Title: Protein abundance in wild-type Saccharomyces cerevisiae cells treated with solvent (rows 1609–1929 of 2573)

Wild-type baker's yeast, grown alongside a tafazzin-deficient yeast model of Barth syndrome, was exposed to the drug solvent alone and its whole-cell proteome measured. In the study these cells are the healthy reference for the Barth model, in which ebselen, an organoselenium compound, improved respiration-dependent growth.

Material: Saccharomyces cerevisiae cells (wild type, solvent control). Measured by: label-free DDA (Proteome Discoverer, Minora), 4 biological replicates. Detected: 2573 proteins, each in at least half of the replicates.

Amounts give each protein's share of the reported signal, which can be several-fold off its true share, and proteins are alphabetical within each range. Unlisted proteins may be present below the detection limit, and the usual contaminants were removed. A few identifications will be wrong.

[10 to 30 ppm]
  ABD1 mRNA cap guanine-N(7) methyltransferase [P32783]
  ABZ2 Aminodeoxychorismate lyase [Q03266]
  ADD66 Proteasome assembly chaperone 2 [P36040]
  ADI1 Acireductone dioxygenase [Q03677]
  ADP1 Probable ATP-dependent permease [P25371]
  AFG3 Mitochondrial inner membrane m-AAA protease component YTA10 [P39925]
  AIM10 Probable proline--tRNA ligase, mitochondrial [P39965]
  AIM18 Altered inheritance of mitochondria protein 18, mitochondrial [P38884]
  AIM32 Altered inheritance of mitochondria protein 32 [Q04689]
  AIM39 Altered inheritance of mitochondria protein 39, mitochondrial [Q08223]
  AIM46 Altered inheritance of mitochondria protein 46, mitochondrial [P38885]
  ALG11 GDP-Man:Man(3)GlcNAc(2)-PP-Dol alpha-1,2-mannosyltransferase [P53954]
  ALG2 Alpha-1,3/1,6-mannosyltransferase ALG2 [P43636]
  ANP1 Mannan polymerase II complex ANP1 subunit [P32629]
  APL5 AP-3 complex subunit delta [Q08951]
  APL6 AP-3 complex subunit beta [P46682]
  APM1 AP-1 complex subunit mu-1-I [Q00776]
  APN1 Apurinic-apyrimidinic endonuclease 1 [P22936]
  APS1 AP-1 complex subunit sigma-1 [P35181]
  ARH1 Probable NADPH:adrenodoxin oxidoreductase, mitochondrial [P48360]
  ASF1 Histone chaperone ASF1 [P32447]
  ATG21 Autophagy-related protein 21 [Q02887]
  ATG40 Autophagy-related protein 40 [Q99325]
  ATM1 Iron-sulfur clusters transporter ATM1, mitochondrial [P40416]
  BEM1 Bud emergence protein 1 [P29366]
  BET3 Trafficking protein particle complex subunit BET3 [P36149]
  BFR2 Protein BFR2 [Q06631]
  BPL1 Biotin--protein ligase [P48445]
  BRE1 E3 ubiquitin-protein ligase BRE1 [Q07457]
  BZZ1 Protein BZZ1 [P38822]
  CAB1 Pantothenate kinase CAB1 [Q04430]
  CAF16 CCR4-associated factor 16 [P43569]
  CAF20 Cap-associated protein CAF20 [P12962]
  CBF1 Centromere-binding protein 1 [P17106]
  CBF5 H/ACA ribonucleoprotein complex subunit CBF5 [P33322]
  CBP2 Cytochrome B pre-mRNA-processing protein 2 [P03874]
  CCC1 Protein CCC1 [P47818]
  CDC1 Cell division control protein 1 [P40986]
  CDC34 Ubiquitin-conjugating enzyme E2-34 kDa [P14682]
  CDC36 General negative regulator of transcription subunit 2 [P06100]
  CDC8 Thymidylate kinase [P00572]
  CEM1 3-oxoacyl-[acyl-carrier-protein] synthase homolog [P39525]
  CET1 mRNA-capping enzyme subunit beta [O13297]
  CGI121 EKC/KEOPS complex subunit CGI121 [Q03705]
  CHO1 CDP-diacylglycerol--serine O-phosphatidyltransferase [P08456]
  CMD1 Calmodulin [P06787]
  CMS1 Protein CMS1 [Q07897]
  COQ5 2-methoxy-6-polyprenyl-1,4-benzoquinol methylase, mitochondrial [P49017]
  COX10 Protoheme IX farnesyltransferase, mitochondrial [P21592]
  CSL4 Exosome complex component CSL4 [P53859]
  CUE1 Coupling of ubiquitin conjugation to ER degradation protein 1 [P38428]
  CYR1 Adenylate cyclase [P08678]
  CYT2 Holocytochrome-c1 synthase [Q00873]
  DBP10 ATP-dependent RNA helicase DBP10 [Q12389]
  DDP1 Diphosphoinositol polyphosphate phosphohydrolase DDP1 [Q99321]
  DIA1 Protein DIA1 [P54005]
  DPH2 2-(3-amino-3-carboxypropyl)histidine synthase subunit 2 [P32461]
  EBP2 rRNA-processing protein EBP2 [P36049]
  ECM14 Inactive metallocarboxypeptidase ECM14 [P38836]
  EFM5 Protein-lysine N-methyltransferase EFM5 [P53200]
  EMC5 ER membrane protein complex subunit 5 [P40540]
  EMW1 Essential for maintenance of the cell wall protein 1 [P42842]
  ENT1 Epsin-1 [Q12518]
  ERB1 Ribosome biogenesis protein ERB1 [Q04660]
  ERV1 Mitochondrial FAD-linked sulfhydryl oxidase ERV1 [P27882]
  ERV46 ER-derived vesicles protein ERV46 [P39727]
  ESF1 Pre-rRNA-processing protein ESF1 [Q06344]
  ESF2 Pre-rRNA-processing protein ESF2 [P53743]
  EUG1 Protein disulfide-isomerase EUG1 [P32474]
  FAT1 Very long-chain fatty acid transport protein [P38225]
  FDH1 Formate dehydrogenase 1 [Q08911]
  FET5 Iron transport multicopper oxidase FET5 [P43561]
  FKS1 1,3-beta-glucan synthase component FKS1 [P38631]
  FMP25 Protein FMP25, mitochondrial [Q08023]
  FMP41 Oxaloacetate tautomerase FMP41, mitochondrial [P53889]
  FPR2 Peptidyl-prolyl cis-trans isomerase FPR2 [P32472]
  GBP2 Serine/arginine (SR)-type shuttling mRNA binding protein GBP2 [P25555]
  GCD1 Translation initiation factor eIF2B subunit gamma [P09032]
  GCD14 tRNA (adenine(58)-N(1))-methyltransferase catalytic subunit TRM61 [P46959]
  GDA1 Guanosine-diphosphatase [P32621]
  GET4 Golgi to ER traffic protein 4 [Q12125]
  GIP2 GLC7-interacting protein 2 [P40036]
  GIR2 Protein GIR2 [Q03768]
  GNT1 Glucose N-acetyltransferase 1 [Q12096]
  GOS1 Golgi SNAP receptor complex member 1 [P38736]
  GPI10 GPI mannosyltransferase 3 [P30777]
  GRX3 Monothiol glutaredoxin-3 [Q03835]
  GYP1 GTPase-activating protein GYP1 [Q08484]
  HEH2 Inner nuclear membrane protein HEH2 [Q03281]
  HEM13 Oxygen-dependent coproporphyrinogen-III oxidase [P11353]
  HEM14 Protoporphyrinogen oxidase [P40012]
  HEM4 Uroporphyrinogen-III synthase [P06174]
  HLJ1 Protein HLJ1 [P48353]
  HMG2 3-hydroxy-3-methylglutaryl-coenzyme A reductase 2 [P12684]
  HMT1 Protein arginine N-methyltransferase 1 [P38074]
  HOC1 Putative glycosyltransferase HOC1 [P47124]
  HRR25 Casein kinase I homolog HRR25 [P29295]
  HSP33 Probable glutathione-independent glyoxalase HSP33 [Q08914]
  IFA38 Very-long-chain 3-oxoacyl-CoA reductase [P38286]
  IFM1 Translation initiation factor IF-2, mitochondrial [P25038]
  IMG2 Large ribosomal subunit protein mL49 [P25642]
  IMH1 Golgin IMH1 [Q06704]
  IMO32 Probable alcohol acetyltransferase [P53219]
  IPI3 Pre-rRNA-processing protein IPI3 [P53877]
  IRC21 Increased recombination centers protein 21 [Q04772]
  IRR1 Cohesin subunit SCC3 [P40541]
  ISU1 Iron sulfur cluster assembly protein 1, mitochondrial [Q03020]
  KAP120 Importin beta-like protein KAP120 [Q02932]
  KRI1 Protein KRI1 [P42846]
  KRR1 KRR1 small subunit processome component [P25586]
  KTR4 Probable mannosyltransferase KTR4 [P38131]
  LAG1 Ceramide synthase LAG1 [P38703]
  LCB1 Serine palmitoyltransferase 1 [P25045]
  LEO1 RNA polymerase-associated protein LEO1 [P38439]
  LEU5 Mitochondrial carrier protein LEU5 [P38702]
  LIP1 Ceramide synthase subunit LIP1 [Q03579]
  LIP5 Lipoyl synthase, mitochondrial [P32875]
  MCM3 DNA replication licensing factor MCM3 [P24279]
  MCM4 DNA replication licensing factor MCM4 [P30665]
  MCX1 ATP-dependent clpX-like chaperone, mitochondrial [P38323]
  MGR1 Mitochondrial inner membrane i-AAA protease supercomplex subunit MGR1 [P25573]
  MGR3 Mitochondrial inner membrane i-AAA protease supercomplex subunit MGR3 [Q04472]
  MHR1 Large ribosomal subunit protein mL67 [Q06630]
  MIC12 MICOS complex subunit MIC12 [P38341]
  MID2 Cell wall integrity sensor MID2 [P36027]
  MIX23 Mitochondrial intermembrane space cysteine motif-containing protein MIX23 [P38162]
  MLP1 Protein MLP1 [Q02455]
  MNN1 Alpha-1,3-mannosyltransferase MNN1 [P39106]
  MNN10 Probable alpha-1,6-mannosyltransferase MNN10 [P50108]
  MNS1 Endoplasmic reticulum mannosyl-oligosaccharide 1,2-alpha-mannosidase [P32906]
  MON2 Protein MON2 [P48563]
  MRP21 Small ribosomal subunit protein bS21m [P38175]
  MRP4 Small ribosomal subunit protein uS2m [P32902]
  MRPL1 Large ribosomal subunit protein uL1m [Q04599]
  MRPL15 Large ribosomal subunit protein mL57 [P36523]
  MRPL20 Large ribosomal subunit protein mL58 [P22354]
  MRPL22 Large ribosomal subunit protein uL22m [P53881]
  MRPL24 Large ribosomal subunit protein bL28m [P36525]
  MRPL25 Large ribosomal subunit protein mL59 [P23369]
  MRPL27 Large ribosomal subunit protein mL41 [P36526]
  MRPL35 Large ribosomal subunit protein mL38 [Q06678]
  MRPL39 Large ribosomal subunit protein bL33m [P36533]
  MRPL49 Large ribosomal subunit protein bL21m [P40858]
  MRPS16 Small ribosomal subunit protein bS16m [Q02608]
  MRPS9 Small ribosomal subunit protein uS9m [P38120]
  MSH3 DNA mismatch repair protein MSH3 [P25336]
  MSN5 Protein MSN5 [P52918]
  MSW1 Tryptophan--tRNA ligase, mitochondrial [P04803]
  MTF1 Mitochondrial transcription factor 1 [P14908]
  MTF2 Mitochondrial translation factor 2 [P10849]
  MTR10 mRNA transport regulator MTR10 [Q99189]
  MTR4 ATP-dependent RNA helicase DOB1 [P47047]
  NAB2 Nuclear polyadenylated RNA-binding protein NAB2 [P32505]
  NAN1 NET1-associated nuclear protein 1 [Q02931]
  NAS2 Probable 26S proteasome regulatory subunit p27 [P40555]
  NDC1 Nucleoporin NDC1 [P32500]
  NET1 Nucleolar protein NET1 [P47035]
  NIP7 60S ribosome subunit biogenesis protein NIP7 [Q08962]
  NMT1 Glycylpeptide N-tetradecanoyltransferase [P14743]
  NOP13 Nucleolar protein 13 [P53883]
  NOP4 Nucleolar protein 4 [P37838]
  NOT3 General negative regulator of transcription subunit 3 [P06102]
  NPC2 Phosphatidylglycerol/phosphatidylinositol transfer protein [Q12408]
  NUP116 Nucleoporin NUP116/NSP116 [Q02630]
  NUP157 Nucleoporin NUP157 [P40064]
  NUP159 Nucleoporin NUP159 [P40477]
  NUP192 Nucleoporin NUP192 [P47054]
  NUP85 Nucleoporin NUP85 [P46673]
  NUS1 Dehydrodolichyl diphosphate synthase complex subunit NUS1 [Q12063]
  OPI10 Protein OPI10 [Q08202]
  OTU1 Ubiquitin thioesterase OTU1 [P43558]
  PAF1 RNA polymerase II-associated protein 1 [P38351]
  PAM16 Mitochondrial import inner membrane translocase subunit TIM16 [P42949]
  PAM17 Presequence translocated-associated motor subunit PAM17, mitochondrial [P36147]
  PAN3 PAN2-PAN3 deadenylation complex subunit PAN3 [P36102]
  PAN5 2-dehydropantoate 2-reductase [P38787]
  PAR32 Protein PAR32 [Q12515]
  PBI2 Protease B inhibitor 2 [P0CT04]
  PBN1 Protein PBN1 [P25580]
  PBP4 Protein PBP4 [Q07362]
  PBY1 Probable tubulin--tyrosine ligase PBY1 [P38254]
  PCL6 PHO85 cyclin-6 [P40038]
  PCT1 Choline-phosphate cytidylyltransferase [P13259]
  PEP8 Carboxypeptidase Y-deficient protein 8 [P40335]
  PEX25 Peroxisomal membrane protein PEX25 [Q02969]
  PGM1 Phosphoglucomutase 1 [P33401]
  PHA2 Probable prephenate dehydratase [P32452]
  PHM7 Phosphate metabolism protein 7 [Q12252]
  PHO13 4-nitrophenylphosphatase [P19881]
  PHS1 Very-long-chain (3R)-3-hydroxyacyl-CoA dehydratase PHS1 [P40857]
  PKP1 [Pyruvate dehydrogenase (acetyl-transferring)] kinase 1, mitochondrial [P40530]
  PKP2 [Pyruvate dehydrogenase (acetyl-transferring)] kinase 2, mitochondrial [P53170]
  PLP2 Phosducin-like protein 2 [Q12017]
  PMC1 Calcium-transporting ATPase 2 [P38929]
  PNS1 Protein PNS1 [Q12412]
  POM152 Nucleoporin POM152 [P39685]
  POS5 NADH kinase POS5, mitochondrial [Q06892]
  PPH22 Serine/threonine-protein phosphatase PP2A-2 catalytic subunit [P23595]
  PPM1 Leucine carboxyl methyltransferase 1 [Q04081]
  PPT1 Serine/threonine-protein phosphatase T [P53043]
  PSD1 Phosphatidylserine decarboxylase proenzyme 1, mitochondrial [P39006]
  PSP1 Protein PSP1 [P50896]
  QRI7 tRNA N6-adenosine threonylcarbamoyltransferase, mitochondrial [P43122]
  RAV1 Regulator of V-ATPase in vacuolar membrane protein 1 [P47104]
  RDL2 Thiosulfate sulfurtransferase RDL2, mitochondrial [Q08742]
  REB1 DNA-binding protein REB1 [P21538]
  REG1 Resistance to glucose repression protein 1 [Q00816]
  REP1 Partitioning protein REP1 [P03871]
  RFA3 Replication factor A protein 3 [P26755]
  RFC1 Replication factor C subunit 1 [P38630]
  RFC4 Replication factor C subunit 4 [P40339]
  RIA1 Ribosome assembly protein 1 [P53893]
  RIB5 Riboflavin synthase [P38145]
  RMD1 Sporulation protein RMD1 [Q03441]
  RMD5 E3 ubiquitin-protein ligase RMD5 [Q12508]
  RNQ1 [PIN+] prion protein RNQ1 [P25367]
  ROM2 RHO1 GDP-GTP exchange protein 2 [P51862]
  RPA34 DNA-directed RNA polymerase I subunit RPA34 [P47006]
  RPB11 DNA-directed RNA polymerase II subunit RPB11 [P38902]
  RPB4 DNA-directed RNA polymerase II subunit RPB4 [P20433]
  RPL21B Large ribosomal subunit protein eL21B [Q12672]
  RPN13 26S proteasome regulatory subunit RPN13 [O13563]
  RPO26 DNA-directed RNA polymerases I, II, and III subunit RPABC2 [P20435]
  RRD2 Serine/threonine-protein phosphatase 2A activator 2 [Q12461]
  RRP43 Exosome complex component RRP43 [P25359]
  RSC9 Chromatin structure-remodeling complex subunit RSC9 [Q03124]
  RSM22 Ribosome assembly protein RSM22, mitochondrial [P36056]
  RSM26 Small ribosomal subunit protein mS42 [P47141]
  RTF1 RNA polymerase-associated protein RTF1 [P53064]
  RTT10 tRNA (34-2'-O)-methyltransferase regulator RTT10 [Q08924]
  RUP1 UBA domain-containing protein RUP1 [Q12242]
  SAM4 Homocysteine S-methyltransferase 2 [Q08985]
  SAP155 SIT4-associating protein SAP155 [P43612]
  SAS10 Something about silencing protein 10 [Q12136]
  SCO1 Protein SCO1, mitochondrial [P23833]
  SEC22 Protein transport protein SEC22 [P22214]
  SEC28 Coatomer subunit epsilon [P40509]
  SEC39 Protein transport protein SEC39 [Q12745]
  SEC5 Exocyst complex component SEC5 [P89102]
  SEC62 Translocation protein SEC62 [P21825]
  SEC65 Signal recognition particle subunit SEC65 [P29478]
  SED4 Putative guanine nucleotide-exchange factor SED4 [P25365]
  SFB2 SED5-binding protein 2 [P53953]
  SFT2 Protein transport protein SFT2 [P38166]
  SHE3 SWI5-dependent HO expression protein 3 [P38272]
  SHH4 Mitochondrial inner membrane protein SHH4 [Q06236]
  SIF2 SIR4-interacting protein SIF2 [P38262]
  SKI8 Antiviral protein SKI8 [Q02793]
  SLF1 Protein SLF1 [Q12034]
  SLS1 Sigma-like sequence protein 1, mitochondrial [P42900]
  SMY1 Kinesin-related protein SMY1 [P32364]
  SMY2 Protein SMY2 [P32909]
  SNU114 Pre-mRNA-splicing factor SNU114 [P36048]
  SNX3 Sorting nexin-3 [Q08826]
  SOF1 Protein SOF1 [P33750]
  SPC2 Signal peptidase complex subunit 2 [Q04969]
  SPC3 Signal peptidase complex subunit 3 [Q12133]
  SRP101 Signal recognition particle receptor subunit alpha homolog [P32916]
  SRX1 Sulfiredoxin [P36077]
  STH1 Nuclear protein STH1/NPS1 [P32597]
  STR2 Cystathionine gamma-synthase [P47164]
  SUA5 Threonylcarbamoyl-AMP synthase [P32579]
  SUC2 Invertase 2 [P00724]
  SWD2 COMPASS component SWD2 [P36104]
  TAF4 Transcription initiation factor TFIID subunit 4 [P50105]
  TAN1 tRNA acetyltransferase TAN1 [P53072]
  TBF1 Protein TBF1 [Q02457]
  TCD1 tRNA threonylcarbamoyladenosine dehydratase 1 [P38756]
  TCD2 tRNA threonylcarbamoyladenosine dehydratase 2 [P36101]
  TFB6 General transcription and DNA repair factor IIH subunit TFB6 [Q08816]
  TFG1 Transcription initiation factor IIF subunit alpha [P41895]
  TGL1 Sterol esterase TGL1 [P34163]
  TIM23 Mitochondrial import inner membrane translocase subunit TIM23 [P32897]
  TIM54 Mitochondrial import inner membrane translocase subunit TIM54 [P47045]
  TOA1 Transcription initiation factor IIA large subunit [P32773]
  TOH1 Probable circularly permuted 1,3-beta-glucanase YJL171C [P46992]
  TOM22 Mitochondrial import receptor subunit TOM22 [P49334]
  TOM71 Protein TOM71 [P38825]
  TPO3 Polyamine transporter 3 [Q06451]
  TRM5 tRNA (guanine(37)-N(1))-methyltransferase [P38793]
  TRM82 tRNA (guanine-N(7)-)-methyltransferase non-catalytic subunit TRM82 [Q03774]
  TSR1 Ribosome biogenesis protein TSR1 [Q07381]
  TUB3 Tubulin alpha-3 chain [P09734]
  TY1A-A Transposon Ty1-A Gag polyprotein [P0CX57]
  TYR1 Prephenate dehydrogenase [NADP(+)] [P20049]
  UBC5 Ubiquitin-conjugating enzyme E2-16 kDa [P15732]
  UBC8 Ubiquitin-conjugating enzyme E2-24 kDa [P28263]
  UBP13 Ubiquitin carboxyl-terminal hydrolase 13 [P38187]
  UBP14 Ubiquitin carboxyl-terminal hydrolase 14 [P38237]
  UBP2 Ubiquitin carboxyl-terminal hydrolase 2 [Q01476]
  UBX2 UBX domain-containing protein 2 [Q04228]
  UBX4 UBX domain-containing protein 4 [P54730]
  UBX5 UBX domain-containing protein 5 [Q06682]
  UTP10 U3 small nucleolar RNA-associated protein 10 [P42945]
  UTP23 rRNA-processing protein UTP23 [Q12339]
  UTP8 U3 small nucleolar RNA-associated protein 8 [P53276]
  UTR4 Enolase-phosphatase E1 [P32626]
  VAR1 Small ribosomal subunit protein uS3m [P02381]
  VBA4 Vacuolar basic amino acid transporter 4 [Q04602]
  VID30 GID complex subunit 1 [P53076]
  VMA10 V-type proton ATPase subunit G [P48836]
  VOA1 V0 assembly protein 1 [P53262]
  VPS24 Vacuolar protein-sorting-associated protein 24 [P36095]
  VPS35 Vacuolar protein sorting-associated protein 35 [P34110]
  VTC3 Vacuolar transporter chaperone 3 complex subunit 3 [Q02725]
  XDJ1 DnaJ protein homolog XDJ1 [P39102]
  YBL059W Uncharacterized protein YBL059W [P34224]
  YCK1 Casein kinase I homolog 1 [P23291]
  YDL144C Uncharacterized protein YDL144C [Q07589]
  YDR476C Uncharacterized protein YDR476C [Q03362]
  YER134C Putative magnesium-dependent phosphatase YER134C [P40081]
  YFH7 ATP-dependent kinase YFH7 [P43591]
  YIL077C PUP1 protein homolog [P40508]
  YJL045W Succinate dehydrogenase [ubiquinone] flavoprotein subunit 2, mitochondrial [P47052]
  YJL049W Uncharacterized protein YJL049W [P47048]
  YKL069W Free methionine-R-sulfoxide reductase [P36088]
  YMC1 Mitochondrial glycine transporter YMC1 [P32331]
  YNL040W Putative alanyl-tRNA editing protein alaX [P53960]
  YPL247C WD repeat-containing protein YPL247C [Q12523]
  YPR011C Uncharacterized mitochondrial carrier YPR011C [Q12251]
  ZNG1 Zinc-regulated GTPase metalloprotein activator 1 [P53729]